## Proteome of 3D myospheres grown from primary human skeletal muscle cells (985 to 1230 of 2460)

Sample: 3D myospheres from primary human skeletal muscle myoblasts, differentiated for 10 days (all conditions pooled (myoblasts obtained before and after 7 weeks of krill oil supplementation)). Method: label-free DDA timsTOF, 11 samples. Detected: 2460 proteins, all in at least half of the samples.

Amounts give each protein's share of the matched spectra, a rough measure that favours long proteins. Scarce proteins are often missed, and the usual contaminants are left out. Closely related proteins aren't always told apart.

Rank	Gene	Accession	Description	Abundance (ppm)	Seen in
985	CAPRIN1	Q14444	Caprin-1	280	11/11
986	GUK1	Q16774	Guanylate kinase	280	11/11
987	HSDL2	Q6YN16	Hydroxysteroid dehydrogenase-like protein 2	280	11/11
988	CTSZ	Q9UBR2	Cathepsin Z	280	11/11
989	TSFM	P43897	Elongation factor Ts, mitochondrial	280	11/11
990	MRPL21	Q7Z2W9	Large ribosomal subunit protein bL21m	280	11/11
991	FIS1	Q9Y3D6	Mitochondrial fission 1 protein	280	11/11
992	GGH	Q92820	Gamma-glutamyl hydrolase	280	11/11
993	BAX	Q07812	Apoptosis regulator BAX	280	11/11
994	SEL1L	Q9UBV2	Protein sel-1 homolog 1	280	11/11
995	FKBP11	Q9NYL4	Peptidyl-prolyl cis-trans isomerase FKBP11	280	11/11
996	GNPNAT1	Q96EK6	Glucosamine 6-phosphate N-acetyltransferase	280	11/11
997	GSTO1	P78417	Glutathione S-transferase omega-1	280	11/11
998	RPS15A	P62244	Small ribosomal subunit protein uS8	270	11/11
999	ACADS	P16219	Short-chain specific acyl-CoA dehydrogenase, mitochondrial	270	11/11
1000	DDX6	P26196	Probable ATP-dependent RNA helicase DDX6	270	11/11
1001	ELOC	Q15369	Elongin-C	270	10/11
1002	FHL2	Q14192	Four and a half LIM domains protein 2	270	11/11
1003	SEC13	P55735	Protein SEC13 homolog	270	11/11
1004	EEF1D	P29692	Elongation factor 1-delta	270	11/11
1005	MRPL11	Q9Y3B7	Large ribosomal subunit protein uL11m	270	11/11
1006	PPA2	Q9H2U2	Inorganic pyrophosphatase 2, mitochondrial	270	10/11
1007	SRP72	O76094	Signal recognition particle subunit SRP72	270	11/11
1008	CYC1	P08574	Cytochrome c1, heme protein, mitochondrial	270	11/11
1009	RAB32	Q13637	Ras-related protein Rab-32	270	10/11
1010	EIF3I	Q13347	Eukaryotic translation initiation factor 3 subunit I	270	11/11
1011	NDUFA5	Q16718	NADH dehydrogenase [ubiquinone] 1 alpha subcomplex subunit 5	270	11/11
1012	SNRPD1	P62314	Small nuclear ribonucleoprotein Sm D1	270	11/11
1013	PAFAH1B1	P43034	Platelet-activating factor acetylhydrolase IB subunit beta	270	11/11
1014	NPLOC4	Q8TAT6	Nuclear protein localization protein 4 homolog	270	10/11
1015	TBRG4	Q969Z0	FAST kinase domain-containing protein 4	270	10/11
1016	TEX10	Q9NXF1	Testis-expressed protein 10	270	11/11
1017	ECI1	P42126	Enoyl-CoA delta isomerase 1, mitochondrial	270	11/11
1018	RAB10	P61026	Ras-related protein Rab-10	270	11/11
1019	ARHGDIA	P52565	Rho GDP-dissociation inhibitor 1	270	11/11
1020	TARDBP	Q13148	TAR DNA-binding protein 43	270	11/11
1021	AP3M1	Q9Y2T2	AP-3 complex subunit mu-1	270	11/11
1022	ABCC1	P33527	Multidrug resistance-associated protein 1	270	11/11
1023	WNT5A	P41221	Protein Wnt-5a	270	9/11
1024	BCKDHB	P21953	2-oxoisovalerate dehydrogenase subunit beta, mitochondrial	270	10/11
1025	SUMF2	Q8NBJ7	Inactive C-alpha-formylglycine-generating enzyme 2	270	11/11
1026	H1-5	P16401	Histone H1.5	270	11/11
1027	UBE2L3	P68036	Ubiquitin-conjugating enzyme E2 L3	270	11/11
1028	MRE11	P49959	Double-strand break repair protein MRE11	270	10/11
1029	TECR	Q9NZ01	Very-long-chain enoyl-CoA reductase	270	11/11
1030	FKBP9	O95302	Peptidyl-prolyl cis-trans isomerase FKBP9	270	11/11
1031	SNTB2	Q13425	Beta-2-syntrophin	270	11/11
1032	MYO6	Q9UM54	Unconventional myosin-VI	270	11/11
1033	RAB11B	Q15907	Ras-related protein Rab-11B	270	11/11
1034	PYCR1	P32322	Pyrroline-5-carboxylate reductase 1, mitochondrial	260	11/11
1035	RPS16	P62249	Small ribosomal subunit protein uS9	260	11/11
1036	ABHD10	Q9NUJ1	Palmitoyl-protein thioesterase ABHD10, mitochondrial	260	11/11
1037	MFAP2	P55001	Microfibrillar-associated protein 2	260	11/11
1038	ATP5ME	P56385	ATP synthase F(0) complex subunit e, mitochondrial	260	11/11
1039	CTNNB1	P35222	Catenin beta-1	260	11/11
1040	CDKN2A	P42771	Cyclin-dependent kinase inhibitor 2A	260	11/11
1041	CTSL	P07711	Procathepsin L	260	11/11
1042	LAMTOR3	Q9UHA4	Ragulator complex protein LAMTOR3	260	11/11
1043	DNAJA3	Q96EY1	DnaJ homolog subfamily A member 3, mitochondrial	260	11/11
1044	EIF3D	O15371	Eukaryotic translation initiation factor 3 subunit D	260	9/11
1045	ACBD3	Q9H3P7	Golgi resident protein GCP60	260	11/11
1046	ELAVL1	Q15717	ELAV-like protein 1	260	11/11
1047	CAVIN3	Q969G5	Caveolae-associated protein 3	260	10/11
1048	SNRNP40	Q96DI7	U5 small nuclear ribonucleoprotein 40 kDa protein	260	11/11
1049	AARS2	Q5JTZ9	Alanine--tRNA ligase, mitochondrial	260	10/11
1050	RTCA	O00442	RNA 3'-terminal phosphate cyclase	260	11/11
1051	VPS13C	Q709C8	Intermembrane lipid transfer protein VPS13C	260	11/11
1052	ERLEC1	Q96DZ1	Endoplasmic reticulum lectin 1	260	9/11
1053	ATP5MF	P56134	ATP synthase F(0) complex subunit f, mitochondrial	260	11/11
1054	DNPEP	Q9ULA0	Aspartyl aminopeptidase	260	11/11
1055	YWHAH	Q04917	14-3-3 protein eta	260	10/11
1056	GPS1	Q13098	COP9 signalosome complex subunit 1	260	11/11
1057	PAPSS2	O95340	Bifunctional 3'-phosphoadenosine 5'-phosphosulfate synthase 2	260	10/11
1058	BUB3	O43684	Mitotic checkpoint protein BUB3	260	11/11
1059	CAST	P20810	Calpastatin	260	10/11
1060	DECR2	Q9NUI1	Peroxisomal 2,4-dienoyl-CoA reductase [(3E)-enoyl-CoA-producing]	260	6/11
1061	MYL6B	P14649	Myosin light chain 6B	260	11/11
1062	SRM	P19623	Spermidine synthase	250	11/11
1063	VAC14	Q08AM6	Protein VAC14 homolog	250	11/11
1064	GLRX	P35754	Glutaredoxin-1	250	11/11
1065	MRPS22	P82650	Small ribosomal subunit protein mS22	250	11/11
1066	LNPK	Q9C0E8	Endoplasmic reticulum junction formation protein lunapark	250	11/11
1067	MAT2A	P31153	S-adenosylmethionine synthase isoform type-2	250	11/11
1068	PCCA	P05165	Propionyl-CoA carboxylase alpha chain, mitochondrial	250	11/11
1069	OSBPL8	Q9BZF1	Oxysterol-binding protein-related protein 8	250	10/11
1070	SPARC	P09486	SPARC	250	11/11
1071	AP2A2	O94973	AP-2 complex subunit alpha-2	250	11/11
1072	DNAJA1	P31689	DnaJ homolog subfamily A member 1	250	11/11
1073	PNPLA6	Q8IY17	Patatin-like phospholipase domain-containing protein 6	250	11/11
1074	DBT	P11182	Lipoamide acyltransferase component of branched-chain alpha-keto acid dehydrogenase complex, mitochondrial	250	11/11
1075	RHOG	P84095	Rho-related GTP-binding protein RhoG	250	11/11
1076	SNX6	Q9UNH7	Sorting nexin-6	250	11/11
1077	TYMP	P19971	Thymidine phosphorylase	250	10/11
1078	RPL23A	P62750	Large ribosomal subunit protein uL23	250	10/11
1079	MYDGF	Q969H8	Myeloid-derived growth factor	250	11/11
1080	PRKACA	P17612	cAMP-dependent protein kinase catalytic subunit alpha	250	11/11
1081	C1R	P00736	Complement C1r subcomponent	250	11/11
1082	SEC61G	P60059	Protein transport protein Sec61 subunit gamma	250	11/11
1083	COPZ1	P61923	Coatomer subunit zeta-1	250	11/11
1084	TMEM126A	Q9H061	Transmembrane protein 126A	240	11/11
1085	TIMM9	Q9Y5J7	Mitochondrial import inner membrane translocase subunit Tim9	240	11/11
1086	GNAS	P63092	Guanine nucleotide-binding protein G(s) subunit alpha isoforms short	240	11/11
1087	AP1B1	Q10567	AP-1 complex subunit beta-1	240	11/11
1088	SERBP1	Q8NC51	SERPINE1 mRNA-binding protein 1	240	11/11
1089	RPL28	P46779	Large ribosomal subunit protein eL28	240	11/11
1090	SDF4	Q9BRK5	45 kDa calcium-binding protein	240	10/11
1091	SCUBE3	Q8IX30	Signal peptide, CUB and EGF-like domain-containing protein 3	240	7/11
1092	ARL1	P40616	ADP-ribosylation factor-like protein 1	240	11/11
1093	LAMTOR2	Q9Y2Q5	Ragulator complex protein LAMTOR2	240	11/11
1094	SRSF7	Q16629	Serine/arginine-rich splicing factor 7	240	11/11
1095	VPS16	Q9H269	Vacuolar protein sorting-associated protein 16 homolog	240	11/11
1096	PARP4	Q9UKK3	Protein mono-ADP-ribosyltransferase PARP4	240	11/11
1097	HSPE1	P61604	10 kDa heat shock protein, mitochondrial	240	11/11
1098	SPAG9	O60271	C-Jun-amino-terminal kinase-interacting protein 4	240	11/11
1099	ZC3HAV1	Q7Z2W4	Zinc finger CCCH-type antiviral protein 1	240	11/11
1100	MTDH	Q86UE4	Protein LYRIC	240	11/11
1101	MRPL45	Q9BRJ2	Large ribosomal subunit protein mL45	240	10/11
1102	GET3	O43681	ATPase GET3	240	11/11
1103	PREB	Q9HCU5	Guanine nucleotide-exchange factor SEC12	240	11/11
1104	MRPL4	Q9BYD3	Large ribosomal subunit protein uL4m	240	10/11
1105	CCAR2	Q8N163	Cell cycle and apoptosis regulator protein 2	240	11/11
1106	MMP14	P50281	Matrix metalloproteinase-14	240	11/11
1107	FAM98A	Q8NCA5	Protein FAM98A	240	11/11
1108	CCN5	O76076	CCN family member 5	240	9/11
1109	TPT1	P13693	Translationally-controlled tumor protein	240	11/11
1110	UBR4	Q5T4S7	E3 ubiquitin-protein ligase UBR4	240	11/11
1111	ATP2C1	P98194	Calcium-transporting ATPase type 2C member 1	240	11/11
1112	NPC2	P61916	NPC intracellular cholesterol transporter 2	240	11/11
1113	TRMT10C	Q7L0Y3	tRNA methyltransferase 10 homolog C	240	11/11
1114	ARPC1A	Q92747	Actin-related protein 2/3 complex subunit 1A	240	10/11
1115	APEH	P13798	Acylamino-acid-releasing enzyme	240	10/11
1116	DPP3	Q9NY33	Dipeptidyl peptidase 3	240	11/11
1117	PREP	P48147	Prolyl endopeptidase	240	11/11
1118	VAMP3	Q15836	Vesicle-associated membrane protein 3	240	11/11
1119	NSUN2	Q08J23	RNA cytosine C(5)-methyltransferase NSUN2	240	11/11
1120	GDI1	P31150	Rab GDP dissociation inhibitor alpha	240	11/11
1121	EIF1AY	O14602	Eukaryotic translation initiation factor 1A, Y-chromosomal	240	11/11
1122	VAMP7	P51809	Vesicle-associated membrane protein 7	240	11/11
1123	RIDA	P52758	2-iminobutanoate/2-iminopropanoate deaminase	240	11/11
1124	CAT	P04040	Catalase	240	10/11
1125	ATP5MK	Q96IX5	ATP synthase F(0) complex subunit k, mitochondrial	230	11/11
1126	AKR1C2	P52895	Aldo-keto reductase family 1 member C2	230	9/11
1127	RRAGA	Q7L523	Ras-related GTP-binding protein A	230	10/11
1128	TIMM13	Q9Y5L4	Mitochondrial import inner membrane translocase subunit Tim13	230	11/11
1129	SF3B2	Q13435	Splicing factor 3B subunit 2	230	9/11
1130	LAMTOR5	O43504	Ragulator complex protein LAMTOR5	230	11/11
1131	GORASP2	Q9H8Y8	Golgi reassembly-stacking protein 2	230	11/11
1132	GPX8	Q8TED1	Probable glutathione peroxidase 8	230	11/11
1133	TOM1	O60784	Target of Myb1 membrane trafficking protein	230	11/11
1134	MRPS17	Q9Y2R5	Small ribosomal subunit protein uS17m	230	11/11
1135	RPL27	P61353	Large ribosomal subunit protein eL27	230	11/11
1136	PTX3	P26022	Pentraxin-related protein PTX3	230	10/11
1137	NUDT21	O43809	Cleavage and polyadenylation specificity factor subunit 5	230	11/11
1138	PPP1R7	Q15435	Protein phosphatase 1 regulatory subunit 7	230	10/11
1139	NOL9	Q5SY16	Polynucleotide 5'-hydroxyl-kinase NOL9	230	11/11
1140	MTX1	Q13505	Metaxin-1	230	10/11
1141	DDX27	Q96GQ7	Probable ATP-dependent RNA helicase DDX27	230	11/11
1142	SAFB	Q15424	Scaffold attachment factor B1	230	10/11
1143	SNRPA1	P09661	U2 small nuclear ribonucleoprotein A'	230	11/11
1144	FHL1	Q13642	Four and a half LIM domains protein 1	230	10/11
1145	PCCB	P05166	Propionyl-CoA carboxylase beta chain, mitochondrial	230	11/11
1146	SPTLC1	O15269	Serine palmitoyltransferase 1	230	11/11
1147	RPS13	P62277	Small ribosomal subunit protein uS15	230	11/11
1148	ADAM10	O14672	Disintegrin and metalloproteinase domain-containing protein 10	230	10/11
1149	PLBD2	Q8NHP8	Putative phospholipase B-like 2	230	9/11
1150	POLDIP2	Q9Y2S7	Polymerase delta-interacting protein 2	230	10/11
1151	MACF1	Q9UPN3	Microtubule-actin cross-linking factor 1, isoforms 1/2/3/4/5	220	11/11
1152	CLPTM1	O96005	Putative lipid scramblase CLPTM1	220	10/11
1153	TPBG	Q13641	Trophoblast glycoprotein	220	10/11
1154	NFKB1	P19838	Nuclear factor NF-kappa-B p105 subunit	220	11/11
1155	LSM12	Q3MHD2	Protein LSM12	220	11/11
1156	MRPL9	Q9BYD2	Large ribosomal subunit protein bL9m	220	9/11
1157	FABP5	Q01469	Fatty acid-binding protein 5	220	10/11
1158	MYO1E	Q12965	Unconventional myosin-Ie	220	11/11
1159	XPNPEP1	Q9NQW7	Xaa-Pro aminopeptidase 1	220	10/11
1160	TFG	Q92734	Protein TFG	220	11/11
1161	CHP1	Q99653	Calcineurin B homologous protein 1	220	11/11
1162	SH3PXD2B	A1X283	SH3 and PX domain-containing protein 2B	220	11/11
1163	FKBP1A	P62942	Peptidyl-prolyl cis-trans isomerase FKBP1A	220	11/11
1164	ST13	P50502	Hsc70-interacting protein	220	11/11
1165	RAB8A	P61006	Ras-related protein Rab-8A	220	11/11
1166	IPO7	O95373	Importin-7	220	10/11
1167	GALNS	P34059	N-acetylgalactosamine-6-sulfatase	220	10/11
1168	MCU	Q8NE86	Calcium uniporter protein, mitochondrial	220	11/11
1169	RAB31	Q13636	Ras-related protein Rab-31	220	11/11
1170	GLRX5	Q86SX6	Glutaredoxin-related protein 5, mitochondrial	220	11/11
1171	PPP2R2A	P63151	Serine/threonine-protein phosphatase 2A 55 kDa regulatory subunit B alpha isoform	220	10/11
1172	CACNA2D1	P54289	Voltage-dependent calcium channel subunit alpha-2/delta-1	220	9/11
1173	MYADM	Q96S97	Myeloid-associated differentiation marker	220	11/11
1174	TIAL1	Q01085	Nucleolysin TIAR	220	11/11
1175	NDUFB10	O96000	NADH dehydrogenase [ubiquinone] 1 beta subcomplex subunit 10	220	11/11
1176	BCAT2	O15382	Branched-chain-amino-acid aminotransferase, mitochondrial	220	9/11
1177	SIL1	Q9H173	Nucleotide exchange factor SIL1	220	8/11
1178	NXF1	Q9UBU9	Nuclear RNA export factor 1	220	9/11
1179	PIP4P1	Q86T03	Type 1 phosphatidylinositol 4,5-bisphosphate 4-phosphatase	220	10/11
1180	FKBP4	Q02790	Peptidyl-prolyl cis-trans isomerase FKBP4	220	11/11
1181	ILK	Q13418	Scaffold protein ILK	220	11/11
1182	NUP54	Q7Z3B4	Nucleoporin p54	220	10/11
1183	HLA-B	P01889	HLA class I histocompatibility antigen, B alpha chain	220	11/11
1184	DAP3	P51398	Small ribosomal subunit protein mS29	220	11/11
1185	XRN2	Q9H0D6	5'-3' exoribonuclease 2	220	10/11
1186	MRPS7	Q9Y2R9	Small ribosomal subunit protein uS7m	220	10/11
1187	MIA3	Q5JRA6	Transport and Golgi organization protein 1 homolog	220	11/11
1188	NAP1L1	P55209	Nucleosome assembly protein 1-like 1	220	11/11
1189	ATP5MG	O75964	ATP synthase F(0) complex subunit g, mitochondrial	220	11/11
1190	ECHDC1	Q9NTX5	Ethylmalonyl-CoA decarboxylase	220	11/11
1191	TMED4	Q7Z7H5	Transmembrane emp24 domain-containing protein 4	220	11/11
1192	UQCRB	P14927	Cytochrome b-c1 complex subunit 7	220	11/11
1193	NME2	P22392	Nucleoside diphosphate kinase B	210	11/11
1194	SKIC2	Q15477	Superkiller complex protein 2	210	11/11
1195	ASS1	P00966	Argininosuccinate synthase	210	11/11
1196	CLIC2	O15247	Chloride intracellular channel protein 2	210	9/11
1197	RAI14	Q9P0K7	Ankycorbin	210	9/11
1198	PSMB3	P49720	Proteasome subunit beta type-3	210	11/11
1199	CD276	Q5ZPR3	CD276 antigen	210	11/11
1200	HNRNPDL	O14979	Heterogeneous nuclear ribonucleoprotein D-like	210	11/11
1201	NAP1L4	Q99733	Nucleosome assembly protein 1-like 4	210	10/11
1202	MRPL37	Q9BZE1	Large ribosomal subunit protein mL37	210	11/11
1203	MIF	P14174	Macrophage migration inhibitory factor	210	11/11
1204	FNDC3A	Q9Y2H6	Fibronectin type-III domain-containing protein 3A	210	10/11
1205	GSR	P00390	Glutathione reductase, mitochondrial	210	8/11
1206	NCEH1	Q6PIU2	Neutral cholesterol ester hydrolase 1	210	9/11
1207	TUBB2A	Q13885	Tubulin beta-2A chain	210	11/11
1208	COX5A	P20674	Cytochrome c oxidase subunit 5A, mitochondrial	210	11/11
1209	ACP2	P11117	Lysosomal acid phosphatase	210	11/11
1210	CCAR1	Q8IX12	Cell division cycle and apoptosis regulator protein 1	210	9/11
1211	ERH	P84090	Enhancer of rudimentary homolog	210	11/11
1212	TMPO	P42167	Lamina-associated polypeptide 2, isoforms beta/gamma	210	11/11
1213	GNA11	P29992	Guanine nucleotide-binding protein subunit alpha-11	210	10/11
1214	SORD	Q00796	Sorbitol dehydrogenase	210	10/11
1215	ATP6V1H	Q9UI12	V-type proton ATPase subunit H	210	11/11
1216	COTL1	Q14019	Coactosin-like protein	210	11/11
1217	SFRP2	Q96HF1	Secreted frizzled-related protein 2	210	8/11
1218	H1-0	P07305	Histone H1.0	210	11/11
1219	CRTAP	O75718	Cartilage-associated protein	210	11/11
1220	RTN3	O95197	Reticulon-3	210	11/11
1221	ALDH3A2	P51648	Aldehyde dehydrogenase family 3 member A2	210	11/11
1222	OTUB1	Q96FW1	Ubiquitin thioesterase OTUB1	210	11/11
1223	ZMPSTE24	O75844	CAAX prenyl protease 1 homolog	210	11/11
1224	GMDS	O60547	GDP-mannose 4,6 dehydratase	210	11/11
1225	SARS2	Q9NP81	Serine--tRNA ligase, mitochondrial	210	9/11
1226	RAB5A	P20339	Ras-related protein Rab-5A	210	11/11
1227	SART3	Q15020	Spliceosome associated factor 3, U4/U6 recycling protein	210	11/11
1228	FLII	Q13045	Protein flightless-1 homolog	200	10/11
1229	SLC39A14	Q15043	Metal cation symporter ZIP14	200	11/11
1230	WDR18	Q9BV38	WD repeat-containing protein 18	200	10/11